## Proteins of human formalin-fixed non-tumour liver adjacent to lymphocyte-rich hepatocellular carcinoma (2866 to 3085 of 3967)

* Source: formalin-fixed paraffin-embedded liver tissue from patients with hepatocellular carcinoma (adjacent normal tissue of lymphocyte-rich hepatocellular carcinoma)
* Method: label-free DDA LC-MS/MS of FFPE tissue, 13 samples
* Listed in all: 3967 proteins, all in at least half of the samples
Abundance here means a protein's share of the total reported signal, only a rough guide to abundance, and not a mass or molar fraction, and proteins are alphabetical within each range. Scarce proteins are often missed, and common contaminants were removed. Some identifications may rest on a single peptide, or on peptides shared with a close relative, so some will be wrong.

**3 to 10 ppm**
* ACIN1 Apoptotic chromatin condensation inducer in the nucleus
* ACP6 Lysophosphatidic acid phosphatase type 6
* ACTBL2 Beta-actin-like protein 2
* ACTL6A Actin-like protein 6A
* AFM Afamin
* AIFM2 Ferroptosis suppressor protein 1
* ANGPTL8 Angiopoietin-like protein 8
* APH1A Gamma-secretase subunit APH-1A
* APOBEC3G DNA dC->dU-editing enzyme APOBEC-3G
* ARMC8 Armadillo repeat-containing protein 8
* ATG2B Autophagy-related protein 2 homolog B
* ATP1B3 Sodium/potassium-transporting ATPase subunit beta-3
* ATP6V0A1 V-type proton ATPase 116 kDa subunit a 1
* BAG2 BAG family molecular chaperone regulator 2
* BANF1 Barrier-to-autointegration factor
* BCAN Brevican core protein
* BCLAF1 Bcl-2-associated transcription factor 1
* BNIP1 Vesicle transport protein SEC20
* BPGM Bisphosphoglycerate mutase
* BRAF Serine/threonine-protein kinase B-raf
* CASP8 Caspase-8
* CCDC127 Coiled-coil domain-containing protein 127
* CCDC25 Coiled-coil domain-containing protein 25
* CCNL1 Cyclin-L1
* CD276 CD276 antigen
* CDK2 Cyclin-dependent kinase 2
* CENPV Centromere protein V
* CFHR2 Complement factor H-related protein 2
* CHCHD6 MICOS complex subunit MIC25
* CMPK2 UMP-CMP kinase 2, mitochondrial
* CNPY3 Protein canopy homolog 3
* COG5 Conserved oligomeric Golgi complex subunit 5
* COMMD4 COMM domain-containing protein 4
* CSNK2A2 Casein kinase II subunit alpha'
* CUL4A Cullin-4A
* CUL4B Cullin-4B
* CYP1A1 Cytochrome P450 1A1
* CYP2C18 Cytochrome P450 2C18
* CYP2C19 Cytochrome P450 2C19
* CYP39A1 24-hydroxycholesterol 7-alpha-hydroxylase
* DCAF8 DDB1- and CUL4-associated factor 8
* DCK Deoxycytidine kinase
* DDX50 ATP-dependent RNA helicase DDX50
* DEF6 Differentially expressed in FDCP 6 homolog
* DICER1 Endoribonuclease Dicer
* DOCK2 Dedicator of cytokinesis protein 2
* DYNC1LI2 Cytoplasmic dynein 1 light intermediate chain 2
* EFEMP1 EGF-containing fibulin-like extracellular matrix protein 1
* EIF2B3 Translation initiation factor eIF2B subunit gamma
* EIF2B5 Translation initiation factor eIF2B subunit epsilon
* EIPR1 EARP and GARP complex-interacting protein 1
* ENAH Protein enabled homolog
* ENDOD1 Endonuclease domain-containing 1 protein
* ERICH5 Glutamate-rich protein 5
* ESRP2 Epithelial splicing regulatory protein 2
* EXOC2 Exocyst complex component 2
* EXOC5 Exocyst complex component 5
* EXOSC2 Exosome complex component RRP4
* EXOSC7 Exosome complex component RRP42
* FAM83H Protein FAM83H
* FAM91A1 Protein FAM91A1
* FAM98C Protein FAM98C
* FDX2 Ferredoxin-2, mitochondrial
* FES Tyrosine-protein kinase Fes/Fps
* FICD Protein adenylyltransferase FICD
* FKBP8 Peptidyl-prolyl cis-trans isomerase FKBP8
* FMNL1 Formin-like protein 1
* FPR1 fMet-Leu-Phe receptor
* GABPA GA-binding protein alpha chain
* GALNT2 Polypeptide N-acetylgalactosaminyltransferase 2
* GBF1 Golgi-specific brefeldin A-resistance guanine nucleotide exchange factor 1
* GIT2 ARF GTPase-activating protein GIT2
* GNAI3 Guanine nucleotide-binding protein G(i) subunit alpha-3
* GNPAT Dihydroxyacetone phosphate acyltransferase
* GOLGA3 Golgin subfamily A member 3
* GPC6 Glypican-6
* GPD2 Glycerol-3-phosphate dehydrogenase, mitochondrial
* GRB2 Growth factor receptor-bound protein 2
* GRK2 Beta-adrenergic receptor kinase 1
* GSTA2 Glutathione S-transferase A2
* HGFAC Hepatocyte growth factor activator serine protease
* HLA-DQB1 HLA class II histocompatibility antigen, DQ beta 1 chain
* HLA-E HLA class I histocompatibility antigen, alpha chain E
* HM13 Signal peptide peptidase
* HMGA1 High mobility group protein HMG-I/HMG-Y
* HSPA4L Heat shock 70 kDa protein 4L
* HTT Huntingtin
* HVCN1 Voltage-gated hydrogen channel 1
* IGFBP7 Insulin-like growth factor-binding protein 7
* IGHV2-26 Immunoglobulin heavy variable 2-26
* LCLAT1 Lysocardiolipin acyltransferase 1
* LETMD1 LETM1 domain-containing protein 1
* LIN7C Protein lin-7 homolog C
* LMO7 LIM domain only protein 7
* LRCH4 Leucine-rich repeat and calponin homology domain-containing protein 4
* LSM2 U6 snRNA-associated Sm-like protein LSm2
* LST1 Leukocyte-specific transcript 1 protein
* LTBP4 Latent-transforming growth factor beta-binding protein 4
* LXN Latexin
* LYRM1 LYR motif-containing protein 1
* LYSMD2 LysM and putative peptidoglycan-binding domain-containing protein 2
* LYZ Lysozyme C
* MAPK13 Mitogen-activated protein kinase 13
* MAVS Mitochondrial antiviral-signaling protein
* MIA2 Melanoma inhibitory activity protein 2
* MIEF1 Mitochondrial ribosome and complex I assembly factor AltMIEF1
* MLF2 Myeloid leukemia factor 2
* MOCS1 Molybdenum cofactor biosynthesis protein 1
* MOCS3 Adenylyltransferase and sulfurtransferase MOCS3
* MRPL21 Large ribosomal subunit protein bL21m
* MRPL9 Large ribosomal subunit protein bL9m
* MRPS18A Large ribosomal subunit protein mL66
* MRPS2 Small ribosomal subunit protein uS2m
* MRPS24 Small ribosomal subunit protein uS3m
* MRPS25 Small ribosomal subunit protein mS25
* MT-ND2 NADH-ubiquinone oxidoreductase chain 2
* MTIF2 Translation initiation factor IF-2, mitochondrial
* MUC5B Mucin-5B
* MYO1G Unconventional myosin-Ig
* NCBP1 Nuclear cap-binding protein subunit 1
* NCBP2 Nuclear cap-binding protein subunit 2
* NDUFA3 NADH dehydrogenase [ubiquinone] 1 alpha subcomplex subunit 3
* NFIX Nuclear factor 1 X-type
* NFKB2 Nuclear factor NF-kappa-B p100 subunit
* NHP2 H/ACA ribonucleoprotein complex subunit 2
* NMNAT1 Nicotinamide/nicotinic acid mononucleotide adenylyltransferase 1
* NMRAL1 NmrA-like family domain-containing protein 1
* NOS3 Nitric oxide synthase 3
* NPEPL1 Probable aminopeptidase NPEPL1
* NRDC Nardilysin
* NUB1 NEDD8 ultimate buster 1
* NUP155 Nuclear pore complex protein Nup155
* OAS1 2'-5'-oligoadenylate synthase 1
* PDK4 [Pyruvate dehydrogenase (acetyl-transferring)] kinase isozyme 4, mitochondrial
* PES1 Pescadillo homolog
* PEX16 Peroxisomal membrane protein PEX16
* PGM5 Phosphoglucomutase-like protein 5
* PLBD2 Putative phospholipase B-like 2
* PLEKHF1 Pleckstrin homology domain-containing family F member 1
* PLEKHO2 Pleckstrin homology domain-containing family O member 2
* PNKD Probable thioesterase PNKD
* PNO1 RNA-binding protein PNO1
* POGLUT3 Protein O-glucosyltransferase 3
* PPID Peptidyl-prolyl cis-trans isomerase D
* PPIE Peptidyl-prolyl cis-trans isomerase E
* PPP2R5D Serine/threonine-protein phosphatase 2A 56 kDa regulatory subunit delta isoform
* PRKRA Interferon-inducible double-stranded RNA-dependent protein kinase activator A
* PROS1 Vitamin K-dependent protein S
* PRPF4 U4/U6 small nuclear ribonucleoprotein Prp4
* PTBP3 Polypyrimidine tract-binding protein 3
* RAB17 Ras-related protein Rab-17
* RAB25 Ras-related protein Rab-25
* RAB3GAP2 Rab3 GTPase-activating protein non-catalytic subunit
* RABEPK Rab9 effector protein with kelch motifs
* RAD50 DNA repair protein RAD50
* RAP2C Ras-related protein Rap-2c
* RASIP1 Ras-interacting protein 1
* RBM15 RNA-binding protein 15
* RDH13 Retinol dehydrogenase 13
* RFTN1 Raftlin
* RIC8A Chaperone Ric-8A
* RIGI Antiviral innate immune response receptor RIG-I
* S100A10 Protein S100-A10
* SAA1 Serum amyloid A-1 protein
* SASH3 SAM and SH3 domain-containing protein 3
* SCGN Secretagogin
* SDC1 Syndecan-1
* SDF2L1 Stromal cell-derived factor 2-like protein 1
* SDF4 45 kDa calcium-binding protein
* SEC11C Signal peptidase complex catalytic subunit SEC11C
* SFXN3 Sideroflexin-3
* SH3KBP1 SH3 domain-containing kinase-binding protein 1
* SIRT2 NAD-dependent protein deacetylase sirtuin-2
* SLC25A24 Mitochondrial adenyl nucleotide antiporter SLC25A24
* SLC35F6 Solute carrier family 35 member F6
* SLC39A11 Zinc transporter ZIP11
* SLTM SAFB-like transcription modulator
* SNTA1 Alpha-1-syntrophin
* SNX18 Sorting nexin-18
* SPG11 Spatacsin
* SPTA1 Spectrin alpha chain, erythrocytic 1
* SQSTM1 Sequestosome-1
* STK26 Serine/threonine-protein kinase 26
* STRN Striatin
* STXBP3 Syntaxin-binding protein 3
* SULT1B1 Sulfotransferase 1B1
* SWAP70 Switch-associated protein 70
* SYAP1 Synapse-associated protein 1
* SYCP3 Synaptonemal complex protein 3
* SZRD1 SUZ RNA-binding domain-containing
* TBC1D13 TBC1 domain family member 13
* TBCC Tubulin-specific chaperone C
* TCAF1 TRPM8 channel-associated factor 1
* TDRKH Tudor and KH domain-containing protein
* TEX264 Testis-expressed protein 264
* THRAP3 Thyroid hormone receptor-associated protein 3
* TIMM23B Mitochondrial import inner membrane translocase subunit Tim23B
* TIMMDC1 Complex I assembly factor TIMMDC1, mitochondrial
* TJP3 Tight junction protein ZO-3
* TMEM214 Transmembrane protein 214
* TMEM53 Transmembrane protein 53
* TP53BP1 TP53-binding protein 1
* TRAM1 Translocating chain-associated membrane protein 1
* TRIM21 E3 ubiquitin-protein ligase TRIM21
* UBE2R2 Ubiquitin-conjugating enzyme E2 R2
* UBLCP1 Ubiquitin-like domain-containing CTD phosphatase 1
* UCHL1 Ubiquitin carboxyl-terminal hydrolase isozyme L1
* UNC45A Protein unc-45 homolog A
* USF2 Upstream stimulatory factor 2
* USP10 Ubiquitin carboxyl-terminal hydrolase 10
* VAMP7 Vesicle-associated membrane protein 7
* WAS Actin nucleation-promoting factor WAS
* WDR81 WD repeat-containing protein 81
* WDR91 WD repeat-containing protein 91
* WIPF1 WAS/WASL-interacting protein family member 1
* XPC DNA repair protein complementing XP-C cells
* YPEL5 Protein yippee-like 5
* ZC3H14 Zinc finger CCCH domain-containing protein 14
* ZNF622 Cytoplasmic 60S subunit biogenesis factor ZNF622
* ZYX Zyxin